BXL2, Probable beta-D-xylosidase 2, Arabidopsis thaliana

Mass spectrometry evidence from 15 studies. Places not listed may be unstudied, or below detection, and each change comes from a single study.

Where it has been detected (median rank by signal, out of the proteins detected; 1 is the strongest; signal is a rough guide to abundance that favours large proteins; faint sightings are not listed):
* seedling	rank 1200 of 5000 (8 studies, middle half 1000 to 1800)
* root	rank 4100 of 7100 (2 studies, 4000 to 4200)
* whole plant	rank 5900 of 10000 (1 study)

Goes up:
* 10 mM KNO3 vs 1 mM KNO3, in Col-0 wild type — roots of 11-day-old Arabidopsis thaliana seedlings — 2.2× (n=4)
* 10 mM KNO3 vs 1 mM KNO3, in anac mutant — roots of 11-day-old Arabidopsis thaliana seedlings — 2.4× (n=3)
* 48 h vs 26 h after imbibition — seeds of Arabidopsis thaliana Col-0 — 12× (n=3)
* imbibed (48 h) vs after-ripened seeds, monosomal fraction — seeds of Arabidopsis thaliana accession Col-0 — quantified only in Col IM mono (n=3)

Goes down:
* 72 h vs 48 h after imbibition — seeds of Arabidopsis thaliana Col-0 — 2.6× (n=3)
* Cvi-0 vs Col-0, imbibed seeds, monosomal fraction — seeds of Arabidopsis thaliana accession Cvi-0 vs seeds of Arabidopsis thaliana accession Col-0 — 34× (n=3)
* Cvi-0 vs Col-0, imbibed seeds, polysomal fraction — seeds of Arabidopsis thaliana accession Cvi-0 vs seeds of Arabidopsis thaliana accession Col-0 — 49× (n=3)
* 24 h white light vs 0 h (etiolated) — whole seedlings of Arabidopsis thaliana Col-0 grown 3 days in the dark — 2.2× (n=3)
* 48 h white light vs 0 h (etiolated) — whole seedlings of Arabidopsis thaliana Col-0 grown 3 days in the dark — 2.8× (n=3)
* 72 h white light vs 0 h (etiolated) — whole seedlings of Arabidopsis thaliana Col-0 grown 3 days in the dark — 4.2× (n=3)
* 96 h white light vs 0 h (etiolated) — whole seedlings of Arabidopsis thaliana Col-0 grown 3 days in the dark — 3.3× (n=3)

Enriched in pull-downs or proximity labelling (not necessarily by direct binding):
* AHA-labelled click enrichment vs no-AHA control — click-enriched newly synthesized proteins from Arabidopsis thaliana seedlings — 3.3× (n=4)

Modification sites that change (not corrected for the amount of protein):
* K183 ubiquitination (K-ε-GG) (Q94KD8): dexamethasone (10 µM, 6 h, VND7 induction) vs mock, in VND7-VP16-GR line — 10-day-old Arabidopsis thaliana seedlings — quantified only in VND7 DEX (n=4)